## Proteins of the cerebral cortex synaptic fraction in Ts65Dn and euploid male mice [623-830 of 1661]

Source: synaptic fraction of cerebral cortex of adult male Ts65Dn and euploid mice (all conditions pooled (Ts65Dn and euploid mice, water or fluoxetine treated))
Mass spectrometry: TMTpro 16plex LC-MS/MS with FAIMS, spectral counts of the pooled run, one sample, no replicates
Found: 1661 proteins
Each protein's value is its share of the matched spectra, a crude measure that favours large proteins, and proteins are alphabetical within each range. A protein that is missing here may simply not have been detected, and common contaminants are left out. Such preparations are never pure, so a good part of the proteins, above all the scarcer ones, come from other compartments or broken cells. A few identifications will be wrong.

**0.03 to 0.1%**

| Gene | Description | Usual location |
| --- | --- | --- |
| Abi2 | Abl interactor 2 | cell projection and lamellipodium |
| Acad12 | Acyl-Coenzyme A dehydrogenase family, member 12 |  |
| Acot1 | Acyl-coenzyme A thioesterase 1 | cytoplasm and cytosol |
| Actn1 | Alpha-actinin-1 | cytoplasm and cytoskeleton |
| Actr1a | Alpha-centractin | cytoplasm and cytoskeleton |
| Agap3 | Arf-GAP with GTPase, ANK repeat and PH domain-containing protein 3 | cytoplasm |
| Agfg1 | Arf-GAP domain and FG repeat-containing protein 1 | nucleus and cytoplasmic vesicle |
| Aifm1 | Apoptosis-inducing factor 1, mitochondrial | mitochondrion and cytoplasm |
| Ak4 | Adenylate kinase 4, mitochondrial | mitochondrion |
| Ak5 | Adenylate kinase isoenzyme 5 | cytoplasm |
| Akap5 | A-kinase anchor protein 5 | postsynaptic recycling endosome membrane and cell projection |
| Aldh2 | Aldehyde dehydrogenase, mitochondrial | mitochondrion |
| Aldh5a1 | Succinate-semialdehyde dehydrogenase, mitochondrial | mitochondrion |
| Ank1 | Ankyrin-1 | cytoplasm and cytoskeleton |
| Api5 | Apoptosis inhibitor 5 | nucleus and cytoplasm |
| Arpc3 | Actin-related protein 2/3 complex subunit 3 | cytoplasm and cytoskeleton |
| Asap1 | Arf-GAP with SH3 domain, ANK repeat and PH domain-containing protein 1 | cytoplasm and membrane |
| Asrgl1 | Isoaspartyl peptidase/L-asparaginase | cytoplasm |
| Atad3a | ATPase family AAA domain-containing protein 3A | mitochondrion |
| Atp2b4 | Plasma membrane calcium-transporting ATPase 4 | membrane and cell projection |
| Btbd17 | BTB/POZ domain-containing protein 17 | secreted |
| Calr | Calreticulin | endoplasmic reticulum and cytoplasm |
| Cars1 | Cysteine--tRNA ligase, cytoplasmic | cytoplasm |
| Ccdc127 | Coiled-coil domain-containing protein 127 |  |
| Ccny | Cyclin-Y | cell membrane |
| Cd200 | OX-2 membrane glycoprotein | cell membrane |
| Cdc42bpb | Serine/threonine-protein kinase MRCK beta | cytoplasm and cell membrane |
| Chchd6 | MICOS complex subunit Mic25 | mitochondrion |
| Chmp1a | Charged multivesicular body protein 1a | cytoplasm and endosome membrane |
| Cotl1 | Coactosin-like protein | cytoplasm and cytoskeleton |
| Crat | Carnitine O-acetyltransferase | endoplasmic reticulum and peroxisome |
| Dagla | Diacylglycerol lipase-alpha | cell membrane and cell projection |
| Dnajc13 | DnaJ heat shock protein family (Hsp40) member C13 |  |
| Dock1 | Dedicator of cytokinesis protein 1 | cytoplasm and membrane |
| Dpp10 | Inactive dipeptidyl peptidase 10 | cell membrane |
| Eef1d | Elongation factor 1-delta | nucleus |
| Eif3c | Eukaryotic translation initiation factor 3 subunit C | cytoplasm |
| Eif4g2 | Eukaryotic translation initiation factor 4 gamma 2 |  |
| Elavl2 | ELAV-like protein 2 |  |
| Elfn2 | Protein phosphatase 1 regulatory subunit 29 | membrane |
| Elmo2 | Engulfment and cell motility protein 2 | cytoplasm and cytosol |
| Eps15l1 | Epidermal growth factor receptor substrate 15-like 1 | cell membrane and nucleus |
| Fbxo2 | F-box only protein 2 | cytoplasm and microsome membrane |
| Fxr2 | RNA-binding protein FXR2 | cytoplasm and cytoplasmic ribonucleoprotein granule |
| Gdi2 | Rab GDP dissociation inhibitor beta | cytoplasm and membrane |
| Gk | Glycerol kinase | mitochondrion and nucleus |
| Gls | Glutaminase kidney isoform, mitochondrial | mitochondrion and cytoplasm |
| Gnai1 | Guanine nucleotide-binding protein G(i) subunit alpha-1 | nucleus and cytoplasm |
| Gnas | Guanine nucleotide-binding protein G(s) subunit alpha isoforms XLas | cell membrane and apical cell membrane |
| Gng13 | Guanine nucleotide-binding protein G(I)/G(S)/G(O) subunit gamma-13 | cell membrane |
| GOLGA7B | Golgin subfamily A member 7B | cell membrane and Golgi |
| Golgb1 | Golgb1 protein |  |
| Gria1 | Glutamate receptor 1 | cell membrane and endoplasmic reticulum |
| Hadhb | Trifunctional enzyme subunit beta, mitochondrial | mitochondrion and endoplasmic reticulum |
| Hars1 | Histidine--tRNA ligase, cytoplasmic | cytoplasm |
| Hcfc1 | Host cell factor 1 | nucleus and cytoplasm |
| Hdgfl3 | Hepatoma-derived growth factor-related protein 3 | nucleus |
| Hint2 | Adenosine 5'-monophosphoramidase HINT2 | mitochondrion |
| Hip1 | Huntingtin-interacting protein 1 | cytoplasm and nucleus |
| Hsd17b10 | 3-hydroxyacyl-CoA dehydrogenase type-2 | mitochondrion |
| Hsdl2 | Hydroxysteroid dehydrogenase-like protein 2 | peroxisome and mitochondrion |
| Idh3b | Isocitrate dehydrogenase |  |
| Impa1 | Inositol monophosphatase 1 | cytoplasm |
| Inpp5j | Phosphatidylinositol 4,5-bisphosphate 5-phosphatase A | cytoplasm |
| Itsn2 | Intersectin-2 | cytoplasm |
| Ivd | Isovaleryl-CoA dehydrogenase, mitochondrial | mitochondrion |
| Lrrc59 | Leucine-rich repeat-containing protein 59 | microsome membrane and endoplasmic reticulum |
| Lsm7 | U6 snRNA-associated Sm-like protein LSm7 | nucleus |
| Macroh2a1 | Core histone macro-H2A.1 | nucleus and chromosome |
| Maob | Amine oxidase [flavin-containing] B | mitochondrion |
| Map4 | Microtubule-associated protein 4 | cytoplasm and cytoskeleton |
| Mapk3 | Mitogen-activated protein kinase 3 | cytoplasm and nucleus |
| Mmaa | Methylmalonic aciduria type A homolog, mitochondrial | mitochondrion and cytoplasm |
| Mogs | Mannosyl-oligosaccharide glucosidase | endoplasmic reticulum |
| Mrpl12 | Large ribosomal subunit protein bL12m | mitochondrion |
| Mtarc2 | Mitochondrial amidoxime reducing component 2 | mitochondrion and peroxisome |
| Mtco2 | Cytochrome c oxidase subunit 2 | mitochondrion |
| Myef2 | Myelin expression factor 2 | nucleus |
| Ncam2 | Neural cell adhesion molecule 2 | cell membrane |
| Ndufa10 | NADH dehydrogenase [ubiquinone] 1 alpha subcomplex subunit 10, mitochondrial | mitochondrion |
| Ndufa12 | NADH dehydrogenase [ubiquinone] 1 alpha subcomplex subunit 12 | mitochondrion |
| Ndufa13 | NADH dehydrogenase [ubiquinone] 1 alpha subcomplex subunit 13 | mitochondrion and nucleus |
| Ndufb2 | NADH dehydrogenase [ubiquinone] 1 beta subcomplex subunit 2, mitochondrial | mitochondrion |
| Ndufb8 | NADH dehydrogenase [ubiquinone] 1 beta subcomplex subunit 8, mitochondrial | mitochondrion |
| Ndufs7 | NADH dehydrogenase [ubiquinone] iron-sulfur protein 7, mitochondrial | mitochondrion |
| Nmt1 | Glycylpeptide N-tetradecanoyltransferase 1 | cytoplasm and cytosol |
| Nnt | NAD(P) transhydrogenase, mitochondrial | mitochondrion |
| Numb | Protein numb homolog | cell membrane and endosome membrane |
| Opa3 | Optic atrophy 3 protein homolog | mitochondrion |
| Oxr1 | Oxidation resistance protein 1 | mitochondrion and nucleus |
| Pabpc4 | Polyadenylate-binding protein |  |
| Pacsin2 | Protein kinase C and casein kinase substrate in neurons protein 2 | cytoplasm and cytoskeleton |
| Pafah1b1 | Platelet-activating factor acetylhydrolase IB subunit beta | cytoplasm and cytoskeleton |
| Pak1 | Serine/threonine-protein kinase PAK 1 | cytoplasm and cell junction |
| Pcdh10 | MKIAA1400 protein |  |
| Pcsk1n | ProSAAS | secreted and Golgi |
| Pfdn1 | Prefoldin subunit 1 |  |
| Pfkl | ATP-dependent 6-phosphofructokinase, liver type | cytoplasm |
| Pgam5 | Serine/threonine-protein phosphatase PGAM5, mitochondrial | mitochondrion |
| Pgm2l1 | Glucose 1,6-bisphosphate synthase | cytoplasm and cytosol |
| Phyhip | Phytanoyl-CoA hydroxylase-interacting protein |  |
| Picalm | Phosphatidylinositol-binding clathrin assembly protein | cell membrane and membrane |
| Plpp3 | Phospholipid phosphatase 3 | cell membrane and basolateral cell membrane |
| Plppr3 | Phospholipid phosphatase-related protein type 3 | membrane |
| Pnpla8 | Calcium-independent phospholipase A2-gamma | endoplasmic reticulum and mitochondrion |
| Pnpt1 | Polyribonucleotide nucleotidyltransferase 1, mitochondrial | cytoplasm and mitochondrion |
| Ppp1r12a | Protein phosphatase 1 regulatory subunit 12A | cytoplasm and cytoskeleton |
| Ppp2r5e | Serine/threonine-protein phosphatase 2A 56 kDa regulatory subunit epsilon isoform | cytoplasm |
| Prr36 | Proline rich 36 |  |
| Psat1 | Phosphoserine aminotransferase |  |
| Psip1 | PC4 and SFRS1-interacting protein | nucleus |
| Psmd3 | 26S proteasome non-ATPase regulatory subunit 3 |  |
| Ptprs | Receptor-type tyrosine-protein phosphatase S | cell membrane and cell projection |
| Purb | Transcriptional regulator protein Pur-beta | nucleus |
| Pzp | Pregnancy zone protein | secreted |
| Rab14 | Ras-related protein Rab-14 | recycling endosome and early endosome membrane |
| Rab35 | Ras-related protein Rab-35 | cell membrane and membrane |
| Rack1 | Small ribosomal subunit protein RACK1 | cell membrane and cytoplasm |
| Rbmx | RNA-binding motif protein, X chromosome | nucleus |
| Rpl18 | Large ribosomal subunit protein eL18 | cytoplasm and cytosol |
| Rpl18a | Large ribosomal subunit protein eL20 | cytoplasm |
| Rpl21 | Large ribosomal subunit protein eL21 | cytoplasm and cytosol |
| Rpl28 | Large ribosomal subunit protein eL28 | cytoplasm |
| Rps11 | Small ribosomal subunit protein uS17 | cytoplasm and nucleus |
| Rps12 | Small ribosomal subunit protein eS12 | nucleus and nucleolus |
| Rps13 | Small ribosomal subunit protein uS15 | cytoplasm and nucleus |
| Rps21 | Small ribosomal subunit protein eS21 | cytoplasm and cytosol |
| Rps3a | Small ribosomal subunit protein eS1 | cytoplasm and nucleus |
| Rps5 | Small ribosomal subunit protein uS7 | cytoplasm and nucleus |
| Rps6 | Small ribosomal subunit protein eS6 | cytoplasm and nucleus |
| Rtcb | RNA-splicing ligase RtcB homolog | nucleus and cytoplasm |
| Rufy3 | Protein RUFY3 | cytoplasm and endomembrane system |
| Sarnp | SAP domain-containing ribonucleoprotein | nucleus |
| Sbf1 | Myotubularin-related protein 5 | cytoplasm and perinuclear region |
| Scg2 | Secretogranin-2 | secreted |
| Sec23a | Protein transport protein Sec23A | cytoplasmic vesicle and copii-coated vesicle membrane |
| Sec31a | Protein transport protein Sec31A | cytoplasm and cytoplasmic vesicle |
| Slc12a2 | Solute carrier family 12 member 2 | basolateral cell membrane |
| Snrpd3 | Small nuclear ribonucleoprotein Sm D3 | cytoplasm and cytosol |
| Snta1 | Alpha-1-syntrophin | cell membrane and sarcolemma |
| Stmn1 | Stathmin | cytoplasm and cytoskeleton |
| Strip1 | Striatin-interacting protein 1 | cytoplasm |
| Suclg1 | Succinate--CoA ligase [ADP/GDP-forming] subunit alpha, mitochondrial | mitochondrion |
| Syne1 | Nesprin-1 | nucleus and cytoplasm |
| Synpo | Synaptopodin | cytoplasm and cytoskeleton |
| Taldo1 | Transaldolase | nucleus and cytoplasm |
| Tceal5 | Transcription elongation factor A protein-like 5 | nucleus |
| Tf | Serotransferrin | secreted |
| Timm8b | Mitochondrial import inner membrane translocase subunit Tim8 B | mitochondrion |
| Tln1 | Talin-1 | cell projection and ruffle membrane |
| Tnik | Traf2 and NCK-interacting protein kinase | nucleus and cytoplasm |
| Tomm5 | Mitochondrial import receptor subunit TOM5 homolog | mitochondrion |
| Tpm3 | Tropomyosin alpha-3 chain | cytoplasm and cytoskeleton |
| Tpm3-rs7 | Tropomyosin 3, related sequence 7 |  |
| Tpp2 | Tripeptidyl-peptidase 2 | cytoplasm and nucleus |
| Ube2m | NEDD8-conjugating enzyme Ubc12 |  |
| Upf1 | Regulator of nonsense transcripts 1 | cytoplasm and p-body |
| Usp15 | Ubiquitin carboxyl-terminal hydrolase 15 | cytoplasm and nucleus |
| Vgf | Neurosecretory protein VGF | secreted and cytoplasmic vesicle |
| Vps35 | Vacuolar protein sorting-associated protein 35 | cytoplasm and membrane |
| Wasf1 | Actin-binding protein WASF1 | cytoplasm and cytoskeleton |
| Yars2 | Tyrosine--tRNA ligase, mitochondrial | mitochondrion |
| Zwint | Outer kinetochore KNL1 complex subunit ZWINT | nucleus and chromosome |

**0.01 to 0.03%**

| Symbol | Description | Usual location |
| --- | --- | --- |
| Actn2 | Alpha-actinin-2 | cytoplasm and myofibril |
| Actr10 | Actin-related protein 10 | cytoplasm and cytoskeleton |
| Aimp1 | Aminoacyl tRNA synthase complex-interacting multifunctional protein 1 | nucleus and cytoplasm |
| Akr1b1 | Aldo-keto reductase family 1 member B1 | cytoplasm |
| Camk4 | Calcium/calmodulin-dependent protein kinase type IV | cytoplasm and nucleus |
| Cbr4 | 3-oxoacyl-[acyl-carrier-protein] reductase | mitochondrion |
| Cdkl5 | Cyclin-dependent kinase-like 5 | nucleus and cytoplasm |
| Cenpv | Centromere protein V | chromosome and centromere |
| Cldn11 | Claudin-11 | cell junction and tight junction |
| Cntn2 | Contactin-2 | cell membrane |
| Ctnnd1 | Catenin delta-1 | cell junction and adherens junction |
| Dctn5 | Dynactin subunit 5 | cytoplasm and cytoskeleton |
| Ddx39b | Spliceosome RNA helicase Ddx39b | nucleus and cytoplasm |
| Dhrs1 | Dehydrogenase/reductase SDR family member 1 | endoplasmic reticulum |
| Dnm2 | Dynamin-2 | cytoplasm and cytoskeleton |
| Eif2s3x | Eukaryotic translation initiation factor 2 subunit 3, X-linked | cytoplasm and cytosol |
| Eif4a3 | Eukaryotic initiation factor 4A-III | nucleus and cytoplasm |
| Eif4h | Eukaryotic translation initiation factor 4H | cytoplasm and perinuclear region |
| Exoc6b | Exocyst complex component 6B |  |
| Exoc7 | Exocyst complex component 7 | cytoplasm and cytosol |
| Glg1 | Golgi apparatus protein 1 | cell membrane and Golgi |
| Gnaq | Guanine nucleotide-binding protein G(q) subunit alpha | cell membrane and Golgi |
| Grin2b | Glutamate receptor ionotropic, NMDA 2B | cell membrane and postsynaptic cell membrane |
| H1-4 | Histone H1.4 | nucleus and chromosome |
| Hyou1 | Hypoxia up-regulated protein 1 | endoplasmic reticulum |
| Kalrn | Kalirin | cytoplasm and cytoskeleton |
| Mat2a | S-adenosylmethionine synthase isoform type-2 |  |
| Myl6 | Myosin light polypeptide 6 |  |
| Ndufc2 | NADH dehydrogenase [ubiquinone] 1 subunit C2 | mitochondrion |
| Nono | Non-POU domain-containing octamer-binding protein | nucleus and nucleolus |
| Ntrk3 | NT-3 growth factor receptor | membrane |
| Olfm3 | Noelin-3 | secreted and synapse |
| Pdcd10 | Programmed cell death protein 10 | cytoplasm and Golgi |
| Psma7 | Proteasome subunit alpha type-7 | cytoplasm and nucleus |
| Psmc3 | 26S proteasome regulatory subunit 6A | cytoplasm and nucleus |
| Rala | Ras-related protein Ral-A | cell membrane and cleavage furrow |
| Rpl13a | Large ribosomal subunit protein uL13 | cytoplasm |
| Rpl19 | Large ribosomal subunit protein eL19 | cytoplasm |
| Rpl5 | Large ribosomal subunit protein uL18 | cytoplasm and nucleus |
| Rps14 | Small ribosomal subunit protein uS11 | cytoplasm and nucleus |
| Sh3glb2 | Endophilin-B2 | cytoplasm |
| Slc2a1 | Solute carrier family 2, facilitated glucose transporter member 1 | cell membrane and photoreceptor inner segment |
| Snx12 | Sorting nexin-12 | membrane |
| Tcerg1 | Transcription elongation regulator 1 | nucleus |
| Tubb4a | Tubulin beta-4A chain | cytoplasm and cytoskeleton |